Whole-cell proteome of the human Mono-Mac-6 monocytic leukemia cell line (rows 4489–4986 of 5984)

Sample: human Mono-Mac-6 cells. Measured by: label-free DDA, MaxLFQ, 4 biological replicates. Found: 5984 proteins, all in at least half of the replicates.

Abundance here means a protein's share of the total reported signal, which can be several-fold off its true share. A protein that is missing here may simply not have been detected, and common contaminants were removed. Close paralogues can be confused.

| rank | gene name | share (ppm) | seen in |
| --- | --- | --- | --- |
| 4489 | SLC39A8 | 9.9 | 4/4 |
| 4490 | CCDC50 | 9.9 | 4/4 |
| 4491 | SPG11 | 9.9 | 4/4 |
| 4492 | RBKS | 9.9 | 4/4 |
| 4493 | SSH3 | 9.9 | 4/4 |
| 4494 | C6orf120 | 9.9 | 4/4 |
| 4495 | SLAIN2 | 9.9 | 4/4 |
| 4496 | TRAPPC2L | 9.9 | 4/4 |
| 4497 | RGS14 | 9.9 | 4/4 |
| 4498 | MICU2 | 9.9 | 4/4 |
| 4499 | ZDHHC5 | 9.9 | 4/4 |
| 4500 | PLAU | 9.9 | 4/4 |
| 4501 | RBM38/RBM24 | 9.9 | 4/4 |
| 4502 | DNAAF10 | 9.9 | 4/4 |
| 4503 | UIMC1 | 9.9 | 4/4 |
| 4504 | KDM5B | 9.9 | 4/4 |
| 4505 | NAF1 | 9.9 | 4/4 |
| 4506 | FNDC3A | 9.9 | 4/4 |
| 4507 | MBP | 9.9 | 4/4 |
| 4508 | UBXN6 | 9.8 | 4/4 |
| 4509 | GRK6 | 9.8 | 4/4 |
| 4510 | MRPL22 | 9.8 | 4/4 |
| 4511 | IFNGR1 | 9.8 | 4/4 |
| 4512 | RABEPK | 9.8 | 4/4 |
| 4513 | SKAP2 | 9.8 | 4/4 |
| 4514 | SPECC1L | 9.8 | 4/4 |
| 4515 | SEPTIN1 | 9.8 | 4/4 |
| 4516 | SETMAR | 9.8 | 4/4 |
| 4517 | ZNF593 | 9.8 | 4/4 |
| 4518 | LPCAT4 | 9.8 | 4/4 |
| 4519 | REEP3 | 9.8 | 4/4 |
| 4520 | HDHD3 | 9.8 | 4/4 |
| 4521 | EDEM1 | 9.8 | 4/4 |
| 4522 | PATZ1 | 9.7 | 4/4 |
| 4523 | CRACR2A | 9.7 | 4/4 |
| 4524 | TCF20 | 9.7 | 3/4 |
| 4525 | PHF8 | 9.7 | 4/4 |
| 4526 | HECTD4 | 9.7 | 4/4 |
| 4527 | LRSAM1 | 9.7 | 4/4 |
| 4528 | NOTCH1 | 9.7 | 4/4 |
| 4529 | WDR62 | 9.7 | 4/4 |
| 4530 | COPS7A | 9.7 | 4/4 |
| 4531 | HAUS5 | 9.7 | 4/4 |
| 4532 | TPM1 | 9.6 | 2/4 |
| 4533 | SLC39A14 | 9.6 | 4/4 |
| 4534 | PPP1R21 | 9.6 | 4/4 |
| 4535 | RRP36 | 9.6 | 4/4 |
| 4536 | DNMT3A | 9.6 | 4/4 |
| 4537 | CCNH | 9.6 | 4/4 |
| 4538 | DMAC2 | 9.6 | 4/4 |
| 4539 | ATRN | 9.6 | 4/4 |
| 4540 | RGPD3 | 9.6 | 3/4 |
| 4541 | RAB3A | 9.6 | 3/4 |
| 4542 | STX6 | 9.6 | 4/4 |
| 4543 | CHTF18 | 9.6 | 4/4 |
| 4544 | GOLM2 | 9.6 | 4/4 |
| 4545 | FAM118B | 9.6 | 4/4 |
| 4546 | ZHX1 | 9.6 | 4/4 |
| 4547 | MALSU1 | 9.6 | 4/4 |
| 4548 | ZNHIT2 | 9.6 | 4/4 |
| 4549 | TMEM9 | 9.6 | 4/4 |
| 4550 | MINPP1 | 9.6 | 4/4 |
| 4551 | NSMCE3 | 9.6 | 4/4 |
| 4552 | PIK3R2 | 9.6 | 4/4 |
| 4553 | NCALD | 9.6 | 4/4 |
| 4554 | TFAP4 | 9.5 | 4/4 |
| 4555 | WDR6 | 9.5 | 4/4 |
| 4556 | NFRKB | 9.5 | 4/4 |
| 4557 | ELOVL5 | 9.5 | 4/4 |
| 4558 | SLC38A2 | 9.5 | 4/4 |
| 4559 | TRUB1 | 9.5 | 4/4 |
| 4560 | SMG7 | 9.5 | 4/4 |
| 4561 | ZNHIT6 | 9.5 | 4/4 |
| 4562 | VRK2 | 9.5 | 4/4 |
| 4563 | TAF12 | 9.5 | 4/4 |
| 4564 | RBL1 | 9.4 | 4/4 |
| 4565 | C8orf82 | 9.4 | 4/4 |
| 4566 | DVL2 | 9.4 | 4/4 |
| 4567 | TSC2 | 9.4 | 4/4 |
| 4568 | TUBGCP6 | 9.4 | 4/4 |
| 4569 | ACYP2 | 9.4 | 4/4 |
| 4570 | ABHD11 | 9.4 | 4/4 |
| 4571 | TAF9 | 9.4 | 4/4 |
| 4572 | SERPINB10 | 9.4 | 4/4 |
| 4573 | UNC119B | 9.4 | 4/4 |
| 4574 | SRP19 | 9.4 | 2/4 |
| 4575 | HECTD3 | 9.4 | 4/4 |
| 4576 | MIEN1 | 9.4 | 4/4 |
| 4577 | WASH3P/WASH2P/WASHC1 | 9.4 | 4/4 |
| 4578 | AKT1S1 | 9.4 | 3/4 |
| 4579 | STEEP1 | 9.4 | 4/4 |
| 4580 | KBTBD11 | 9.3 | 4/4 |
| 4581 | HDAC3 | 9.3 | 4/4 |
| 4582 | UBR3 | 9.3 | 4/4 |
| 4583 | UVRAG | 9.3 | 4/4 |
| 4584 | DCP2 | 9.3 | 4/4 |
| 4585 | PNKD | 9.3 | 4/4 |
| 4586 | PTPN9 | 9.3 | 4/4 |
| 4587 | NDUFB8 | 9.3 | 4/4 |
| 4588 | INTS10 | 9.3 | 4/4 |
| 4589 | E2F4 | 9.3 | 4/4 |
| 4590 | GLE1 | 9.3 | 4/4 |
| 4591 | PRKRIP1 | 9.3 | 4/4 |
| 4592 | TMUB1 | 9.2 | 4/4 |
| 4593 | EPG5 | 9.2 | 3/4 |
| 4594 | UFSP2 | 9.2 | 4/4 |
| 4595 | PHF2 | 9.2 | 3/4 |
| 4596 | AGT | 9.2 | 4/4 |
| 4597 | YEATS4 | 9.2 | 4/4 |
| 4598 | PRNP | 9.2 | 4/4 |
| 4599 | KCNE5 | 9.2 | 3/4 |
| 4600 | RUFY3 | 9.2 | 3/4 |
| 4601 | HEATR6 | 9.2 | 4/4 |
| 4602 | MEAF6 | 9.2 | 4/4 |
| 4603 | CEPT1 | 9.2 | 4/4 |
| 4604 | ANKRD10 | 9.2 | 4/4 |
| 4605 | VPS26C | 9.2 | 4/4 |
| 4606 | CHST14 | 9.2 | 4/4 |
| 4607 | MTARC1 | 9.2 | 4/4 |
| 4608 | VEZF1 | 9.2 | 4/4 |
| 4609 | TBC1D22A | 9.2 | 4/4 |
| 4610 | MED18 | 9.1 | 4/4 |
| 4611 | PTGR3 | 9.1 | 4/4 |
| 4612 | ATP8B4 | 9.1 | 4/4 |
| 4613 | BANP | 9.1 | 3/4 |
| 4614 | ZWILCH | 9.1 | 4/4 |
| 4615 | GCOM1 | 9.1 | 4/4 |
| 4616 | TCEAL3/TCEAL5/TCEAL6 | 9.1 | 4/4 |
| 4617 | JUNB | 9.1 | 4/4 |
| 4618 | HERC1 | 9.1 | 4/4 |
| 4619 | NFKBIE | 9.1 | 4/4 |
| 4620 | NUDT16 | 9.1 | 4/4 |
| 4621 | ISCA2 | 9.1 | 4/4 |
| 4622 | TRIM14 | 9.1 | 4/4 |
| 4623 | CLN3 | 9.1 | 4/4 |
| 4624 | PHF14 | 9 | 4/4 |
| 4625 | GPAT4 | 9 | 4/4 |
| 4626 | RUSF1 | 9 | 4/4 |
| 4627 | MIS18A | 9 | 4/4 |
| 4628 | INO80 | 9 | 3/4 |
| 4629 | YOD1 | 9 | 4/4 |
| 4630 | ZFAND5 | 9 | 4/4 |
| 4631 | TRIT1 | 9 | 4/4 |
| 4632 | RSBN1 | 9 | 4/4 |
| 4633 | ANTXR2 | 9 | 3/4 |
| 4634 | GEMIN8 | 9 | 4/4 |
| 4635 | KLC4 | 9 | 4/4 |
| 4636 | TCF3 | 9 | 3/4 |
| 4637 | COX11 | 9 | 3/4 |
| 4638 | SASS6 | 9 | 4/4 |
| 4639 | APIP | 9 | 4/4 |
| 4640 | ALG13 | 9 | 4/4 |
| 4641 | RCHY1 | 9 | 4/4 |
| 4642 | MTHFR | 9 | 4/4 |
| 4643 | TADA3 | 9 | 4/4 |
| 4644 | TRABD | 9 | 4/4 |
| 4645 | MGRN1 | 9 | 4/4 |
| 4646 | HIP1R | 8.9 | 2/4 |
| 4647 | TUBA8 | 8.9 | 4/4 |
| 4648 | THEM6 | 8.9 | 4/4 |
| 4649 | CDCA2 | 8.9 | 4/4 |
| 4650 | MPP7 | 8.9 | 4/4 |
| 4651 | GOSR2 | 8.9 | 4/4 |
| 4652 | UQCC6 | 8.9 | 4/4 |
| 4653 | ECSIT | 8.9 | 4/4 |
| 4654 | DDX28 | 8.9 | 4/4 |
| 4655 | PDSS2 | 8.9 | 4/4 |
| 4656 | PSTPIP1 | 8.9 | 4/4 |
| 4657 | STRIP1 | 8.9 | 4/4 |
| 4658 | ZNF512B | 8.9 | 4/4 |
| 4659 | BET1 | 8.9 | 4/4 |
| 4660 | ATG9A | 8.9 | 4/4 |
| 4661 | FYB1 | 8.9 | 4/4 |
| 4662 | CDC45 | 8.9 | 4/4 |
| 4663 | ANKRD13A | 8.8 | 4/4 |
| 4664 | TMEM65 | 8.8 | 4/4 |
| 4665 | CETN3 | 8.8 | 3/4 |
| 4666 | PRKD2 | 8.8 | 4/4 |
| 4667 | OSTM1 | 8.8 | 4/4 |
| 4668 | EP300 | 8.8 | 4/4 |
| 4669 | HACD2 | 8.8 | 2/4 |
| 4670 | SAMD1 | 8.8 | 4/4 |
| 4671 | AP5Z1 | 8.8 | 4/4 |
| 4672 | MPRIP | 8.8 | 4/4 |
| 4673 | TMEM11 | 8.8 | 4/4 |
| 4674 | TYW3 | 8.8 | 3/4 |
| 4675 | RCOR3 | 8.8 | 4/4 |
| 4676 | TANK | 8.8 | 4/4 |
| 4677 | GTF2H3 | 8.7 | 4/4 |
| 4678 | GK/GK3 | 8.7 | 4/4 |
| 4679 | VPS72 | 8.7 | 4/4 |
| 4680 | MCRS1 | 8.7 | 3/4 |
| 4681 | KLC2 | 8.7 | 4/4 |
| 4682 | COQ3 | 8.7 | 4/4 |
| 4683 | HAUS4 | 8.7 | 4/4 |
| 4684 | AMFR | 8.7 | 4/4 |
| 4685 | CDCA8 | 8.7 | 4/4 |
| 4686 | RIOK2 | 8.7 | 4/4 |
| 4687 | SNX8 | 8.7 | 4/4 |
| 4688 | ERCC1 | 8.7 | 4/4 |
| 4689 | CPQ | 8.7 | 4/4 |
| 4690 | INPP1 | 8.7 | 4/4 |
| 4691 | DYNLT1 | 8.6 | 4/4 |
| 4692 | CETN2 | 8.6 | 4/4 |
| 4693 | CCNB2 | 8.6 | 4/4 |
| 4694 | BET1L | 8.6 | 4/4 |
| 4695 | ATG13 | 8.6 | 4/4 |
| 4696 | HMCES | 8.6 | 4/4 |
| 4697 | SPDL1 | 8.6 | 4/4 |
| 4698 | BAZ2A | 8.6 | 4/4 |
| 4699 | SORT1 | 8.6 | 4/4 |
| 4700 | HSD17B7 | 8.6 | 4/4 |
| 4701 | GALC | 8.6 | 3/4 |
| 4702 | CASP6 | 8.6 | 4/4 |
| 4703 | FASTKD1 | 8.6 | 4/4 |
| 4704 | VAV2 | 8.6 | 4/4 |
| 4705 | ITPRIP | 8.6 | 4/4 |
| 4706 | ARID4A | 8.6 | 4/4 |
| 4707 | RAB20 | 8.6 | 4/4 |
| 4708 | CD99L2 | 8.6 | 4/4 |
| 4709 | NUP42 | 8.6 | 4/4 |
| 4710 | PSMG3 | 8.6 | 4/4 |
| 4711 | PXMP2 | 8.6 | 4/4 |
| 4712 | PASK | 8.6 | 4/4 |
| 4713 | ANKMY2 | 8.5 | 4/4 |
| 4714 | ERGIC2 | 8.5 | 4/4 |
| 4715 | XPNPEP3 | 8.5 | 4/4 |
| 4716 | TRERF1 | 8.5 | 3/4 |
| 4717 | RAB13 | 8.5 | 4/4 |
| 4718 | MRPL32 | 8.5 | 4/4 |
| 4719 | HMG20B | 8.5 | 4/4 |
| 4720 | INTS12 | 8.5 | 4/4 |
| 4721 | PTGIS | 8.5 | 4/4 |
| 4722 | RWDD1 | 8.5 | 4/4 |
| 4723 | TMEM201 | 8.5 | 4/4 |
| 4724 | TAF7 | 8.5 | 4/4 |
| 4725 | CASP7 | 8.4 | 4/4 |
| 4726 | TMEM106B | 8.4 | 4/4 |
| 4727 | GUF1 | 8.4 | 4/4 |
| 4728 | LOXL3 | 8.4 | 2/4 |
| 4729 | ZNF609 | 8.4 | 4/4 |
| 4730 | AGAP3 | 8.4 | 3/4 |
| 4731 | GYPC | 8.4 | 4/4 |
| 4732 | MED27 | 8.4 | 4/4 |
| 4733 | ERCC4 | 8.4 | 4/4 |
| 4734 | VAV3 | 8.4 | 3/4 |
| 4735 | TRAPPC1 | 8.3 | 4/4 |
| 4736 | TMEM87B | 8.3 | 4/4 |
| 4737 | PPP1R12C | 8.3 | 4/4 |
| 4738 | NME3 | 8.3 | 4/4 |
| 4739 | PLXNB2 | 8.3 | 4/4 |
| 4740 | CNN3 | 8.3 | 3/4 |
| 4741 | COG3 | 8.3 | 4/4 |
| 4742 | GSTZ1 | 8.3 | 4/4 |
| 4743 | VHL | 8.3 | 4/4 |
| 4744 | ATF6B | 8.3 | 4/4 |
| 4745 | GPR107 | 8.3 | 4/4 |
| 4746 | ELP6 | 8.3 | 4/4 |
| 4747 | NQO2 | 8.3 | 4/4 |
| 4748 | EDRF1 | 8.3 | 4/4 |
| 4749 | SHPK | 8.3 | 4/4 |
| 4750 | POLR3B | 8.2 | 4/4 |
| 4751 | CDC26 | 8.2 | 4/4 |
| 4752 | DDA1 | 8.2 | 4/4 |
| 4753 | MPDU1 | 8.2 | 4/4 |
| 4754 | TRIM32 | 8.2 | 4/4 |
| 4755 | TTC13 | 8.2 | 4/4 |
| 4756 | NCAPH2 | 8.2 | 4/4 |
| 4757 | STX17 | 8.2 | 4/4 |
| 4758 | DNAJC15 | 8.2 | 4/4 |
| 4759 | RNF170 | 8.2 | 4/4 |
| 4760 | TWF1 | 8.2 | 4/4 |
| 4761 | KMT2B | 8.2 | 4/4 |
| 4762 | SLC43A1 | 8.2 | 4/4 |
| 4763 | BLOC1S1 | 8.2 | 4/4 |
| 4764 | CEP41 | 8.2 | 4/4 |
| 4765 | OXSM | 8.2 | 4/4 |
| 4766 | POLB | 8.2 | 4/4 |
| 4767 | KATNA1 | 8.2 | 4/4 |
| 4768 | CRK | 8.1 | 4/4 |
| 4769 | POLG | 8.1 | 3/4 |
| 4770 | CWC25 | 8.1 | 4/4 |
| 4771 | HIRA | 8.1 | 4/4 |
| 4772 | LLPH | 8.1 | 3/4 |
| 4773 | PLS1 | 8.1 | 4/4 |
| 4774 | CYRIA | 8.1 | 4/4 |
| 4775 | SEC61G | 8.1 | 4/4 |
| 4776 | ODR4 | 8.1 | 4/4 |
| 4777 | SMYD3 | 8.1 | 4/4 |
| 4778 | INTS8 | 8.1 | 4/4 |
| 4779 | TCF12 | 8.1 | 4/4 |
| 4780 | FBXO4 | 8.1 | 4/4 |
| 4781 | EHD2 | 8.1 | 4/4 |
| 4782 | VPS50 | 8 | 4/4 |
| 4783 | RCN3 | 8 | 4/4 |
| 4784 | BSDC1 | 8 | 4/4 |
| 4785 | ARK2N | 8 | 4/4 |
| 4786 | CCS | 8 | 3/4 |
| 4787 | TRIM27 | 8 | 4/4 |
| 4788 | SLC30A7 | 8 | 4/4 |
| 4789 | APTX | 8 | 4/4 |
| 4790 | DPYD | 8 | 4/4 |
| 4791 | ARRDC1 | 8 | 3/4 |
| 4792 | PBX3 | 8 | 4/4 |
| 4793 | RAMAC | 8 | 4/4 |
| 4794 | EIF4ENIF1 | 8 | 4/4 |
| 4795 | RBMXL1 | 8 | 4/4 |
| 4796 | PDXP | 8 | 4/4 |
| 4797 | CDK5RAP2 | 8 | 4/4 |
| 4798 | ACP3 | 8 | 4/4 |
| 4799 | FBN2 | 8 | 4/4 |
| 4800 | CCDC90B | 7.9 | 4/4 |
| 4801 | IBA57 | 7.9 | 4/4 |
| 4802 | ERG28 | 7.9 | 4/4 |
| 4803 | PLSCR1 | 7.9 | 4/4 |
| 4804 | RRN3 | 7.9 | 4/4 |
| 4805 | ATAD3B | 7.9 | 4/4 |
| 4806 | KIF23 | 7.9 | 4/4 |
| 4807 | THG1L | 7.9 | 4/4 |
| 4808 | UBP1 | 7.9 | 4/4 |
| 4809 | TTC38 | 7.9 | 4/4 |
| 4810 | BAP1 | 7.9 | 4/4 |
| 4811 | ELMOD2 | 7.9 | 4/4 |
| 4812 | MAF1 | 7.9 | 4/4 |
| 4813 | NRM | 7.8 | 4/4 |
| 4814 | GMNN | 7.8 | 4/4 |
| 4815 | RPF1 | 7.8 | 4/4 |
| 4816 | PDLIM2 | 7.8 | 4/4 |
| 4817 | ERC1 | 7.8 | 4/4 |
| 4818 | STK38L | 7.8 | 4/4 |
| 4819 | NFIC | 7.8 | 4/4 |
| 4820 | UBAP1 | 7.8 | 4/4 |
| 4821 | PMS1 | 7.8 | 4/4 |
| 4822 | ENOSF1 | 7.8 | 4/4 |
| 4823 | ACE | 7.8 | 2/4 |
| 4824 | SLC5A6 | 7.8 | 4/4 |
| 4825 | APAF1 | 7.8 | 4/4 |
| 4826 | HIGD1A | 7.8 | 4/4 |
| 4827 | C3orf38 | 7.8 | 4/4 |
| 4828 | VMA12 | 7.8 | 4/4 |
| 4829 | ZKSCAN1 | 7.8 | 4/4 |
| 4830 | PPP2CB | 7.8 | 3/4 |
| 4831 | SVIP | 7.8 | 4/4 |
| 4832 | TAF8 | 7.8 | 4/4 |
| 4833 | KNL1 | 7.8 | 4/4 |
| 4834 | MYO1C | 7.7 | 4/4 |
| 4835 | SPTB | 7.7 | 4/4 |
| 4836 | TIMM17A | 7.7 | 3/4 |
| 4837 | PIP4P1 | 7.7 | 4/4 |
| 4838 | TLE5 | 7.7 | 4/4 |
| 4839 | CENPM | 7.7 | 4/4 |
| 4840 | AP1G2 | 7.7 | 4/4 |
| 4841 | GTF2H4 | 7.7 | 4/4 |
| 4842 | MMS22L | 7.7 | 4/4 |
| 4843 | SIRT6 | 7.7 | 4/4 |
| 4844 | FAAP100 | 7.7 | 4/4 |
| 4845 | CLGN | 7.7 | 4/4 |
| 4846 | WDR89 | 7.7 | 4/4 |
| 4847 | COX20 | 7.7 | 4/4 |
| 4848 | PDE4DIP | 7.7 | 4/4 |
| 4849 | QSOX2 | 7.7 | 4/4 |
| 4850 | C5orf22 | 7.7 | 4/4 |
| 4851 | TMEM259 | 7.7 | 4/4 |
| 4852 | PAXIP1 | 7.6 | 3/4 |
| 4853 | GDPGP1 | 7.6 | 4/4 |
| 4854 | SNX30 | 7.6 | 4/4 |
| 4855 | HMBOX1 | 7.6 | 4/4 |
| 4856 | FDX1 | 7.6 | 4/4 |
| 4857 | MIS12 | 7.6 | 4/4 |
| 4858 | PTGR2 | 7.6 | 4/4 |
| 4859 | ADAM17 | 7.6 | 4/4 |
| 4860 | PCIF1 | 7.6 | 4/4 |
| 4861 | BLOC1S4 | 7.6 | 4/4 |
| 4862 | KDM4B | 7.6 | 4/4 |
| 4863 | PARL | 7.6 | 4/4 |
| 4864 | MTMR12 | 7.6 | 4/4 |
| 4865 | CEBPG | 7.5 | 4/4 |
| 4866 | CHEK2 | 7.5 | 4/4 |
| 4867 | RSL24D1 | 7.5 | 3/4 |
| 4868 | SLC38A5 | 7.5 | 4/4 |
| 4869 | BCL11A | 7.5 | 4/4 |
| 4870 | RAD1 | 7.5 | 4/4 |
| 4871 | CIZ1 | 7.5 | 4/4 |
| 4872 | MVK | 7.5 | 4/4 |
| 4873 | SLC15A4 | 7.5 | 4/4 |
| 4874 | KATNB1 | 7.5 | 3/4 |
| 4875 | TJAP1 | 7.5 | 4/4 |
| 4876 | TYK2 | 7.5 | 4/4 |
| 4877 | RAC3 | 7.4 | 4/4 |
| 4878 | UXT | 7.4 | 4/4 |
| 4879 | KIF16B | 7.4 | 3/4 |
| 4880 | TMEM161A | 7.4 | 4/4 |
| 4881 | SSNA1 | 7.4 | 4/4 |
| 4882 | SEMA4D | 7.4 | 4/4 |
| 4883 | ODF2 | 7.4 | 4/4 |
| 4884 | ELOVL1 | 7.4 | 4/4 |
| 4885 | NAGPA | 7.4 | 4/4 |
| 4886 | RNFT1 | 7.4 | 4/4 |
| 4887 | MEN1 | 7.4 | 4/4 |
| 4888 | ZBTB33 | 7.4 | 4/4 |
| 4889 | ING5 | 7.4 | 4/4 |
| 4890 | SDSL | 7.4 | 4/4 |
| 4891 | DGKA | 7.4 | 4/4 |
| 4892 | XIAP | 7.4 | 4/4 |
| 4893 | PJA2 | 7.4 | 2/4 |
| 4894 | TTI2 | 7.4 | 4/4 |
| 4895 | RBBP9 | 7.3 | 4/4 |
| 4896 | RETREG2 | 7.3 | 4/4 |
| 4897 | KIAA0319L | 7.3 | 4/4 |
| 4898 | AZI2 | 7.3 | 3/4 |
| 4899 | ZNF592 | 7.3 | 4/4 |
| 4900 | GLMP | 7.3 | 3/4 |
| 4901 | RNF7 | 7.3 | 4/4 |
| 4902 | PATJ | 7.3 | 3/4 |
| 4903 | UNCX | 7.3 | 2/4 |
| 4904 | DPCD | 7.3 | 3/4 |
| 4905 | ATF2 | 7.3 | 3/4 |
| 4906 | IQCB1 | 7.3 | 3/4 |
| 4907 | MED6 | 7.2 | 4/4 |
| 4908 | GSTCD | 7.2 | 4/4 |
| 4909 | MRPS12 | 7.2 | 4/4 |
| 4910 | LAPTM5 | 7.2 | 3/4 |
| 4911 | IPO13 | 7.2 | 4/4 |
| 4912 | RPUSD3 | 7.2 | 4/4 |
| 4913 | CCM2 | 7.2 | 4/4 |
| 4914 | TARBP1 | 7.2 | 4/4 |
| 4915 | NECTIN2 | 7.2 | 4/4 |
| 4916 | DOCK7 | 7.2 | 4/4 |
| 4917 | RWDD4 | 7.2 | 3/4 |
| 4918 | TMT1A | 7.2 | 3/4 |
| 4919 | ZNF346 | 7.2 | 4/4 |
| 4920 | POM121C | 7.2 | 4/4 |
| 4921 | SLC26A6 | 7.2 | 4/4 |
| 4922 | CUEDC2 | 7.2 | 4/4 |
| 4923 | BCL7A | 7.2 | 3/4 |
| 4924 | TP53I3 | 7.2 | 4/4 |
| 4925 | LSM5 | 7.2 | 3/4 |
| 4926 | DDB2 | 7.2 | 4/4 |
| 4927 | NRDE2 | 7.2 | 4/4 |
| 4928 | SLC25A29 | 7.2 | 4/4 |
| 4929 | MELTF | 7.2 | 4/4 |
| 4930 | RHOF | 7.1 | 4/4 |
| 4931 | FAM210A | 7.1 | 4/4 |
| 4932 | TDRD3 | 7.1 | 3/4 |
| 4933 | PLPPR3 | 7.1 | 4/4 |
| 4934 | THADA | 7.1 | 4/4 |
| 4935 | ITM2A | 7.1 | 3/4 |
| 4936 | JARID2 | 7.1 | 4/4 |
| 4937 | ACBD5 | 7.1 | 4/4 |
| 4938 | RAB37 | 7.1 | 3/4 |
| 4939 | HAUS8 | 7.1 | 4/4 |
| 4940 | SIRT1 | 7.1 | 4/4 |
| 4941 | JUND | 7 | 4/4 |
| 4942 | RBM45 | 7 | 4/4 |
| 4943 | LRIF1 | 7 | 4/4 |
| 4944 | ZFYVE16 | 7 | 4/4 |
| 4945 | MRM1 | 7 | 4/4 |
| 4946 | TMEM104 | 7 | 4/4 |
| 4947 | ICAM1 | 7 | 4/4 |
| 4948 | TAOK1 | 7 | 4/4 |
| 4949 | LAMTOR4 | 7 | 4/4 |
| 4950 | TIPIN | 7 | 4/4 |
| 4951 | SKA3 | 7 | 4/4 |
| 4952 | PARP2 | 7 | 4/4 |
| 4953 | NLRC3 | 7 | 2/4 |
| 4954 | AP5B1 | 7 | 4/4 |
| 4955 | ALG3 | 7 | 4/4 |
| 4956 | PLGRKT | 7 | 2/4 |
| 4957 | NUDT15 | 7 | 4/4 |
| 4958 | GORAB | 6.9 | 4/4 |
| 4959 | DCAF16 | 6.9 | 3/4 |
| 4960 | ACADS | 6.9 | 4/4 |
| 4961 | MIOS | 6.9 | 4/4 |
| 4962 | COMMD6 | 6.9 | 4/4 |
| 4963 | VPS13D | 6.9 | 4/4 |
| 4964 | YJU2 | 6.9 | 4/4 |
| 4965 | NLRX1 | 6.9 | 4/4 |
| 4966 | FGFR1OP2 | 6.9 | 4/4 |
| 4967 | SIKE1 | 6.9 | 4/4 |
| 4968 | GNA15 | 6.9 | 3/4 |
| 4969 | ADARB1 | 6.9 | 4/4 |
| 4970 | SETD7 | 6.9 | 4/4 |
| 4971 | NKAP | 6.9 | 4/4 |
| 4972 | FYTTD1 | 6.9 | 3/4 |
| 4973 | ARL6IP6 | 6.9 | 3/4 |
| 4974 | MYL6B | 6.9 | 4/4 |
| 4975 | TSEN54 | 6.9 | 4/4 |
| 4976 | FBRS | 6.8 | 4/4 |
| 4977 | MAN1B1 | 6.8 | 4/4 |
| 4978 | KIDINS220 | 6.8 | 4/4 |
| 4979 | ARMH3 | 6.8 | 4/4 |
| 4980 | B3GALT6 | 6.8 | 4/4 |
| 4981 | DYM | 6.8 | 4/4 |
| 4982 | KNSTRN | 6.8 | 4/4 |
| 4983 | CARD16 | 6.8 | 3/4 |
| 4984 | LSM14B | 6.8 | 4/4 |
| 4985 | CHM | 6.8 | 4/4 |
| 4986 | RPS6KB2 | 6.7 | 4/4 |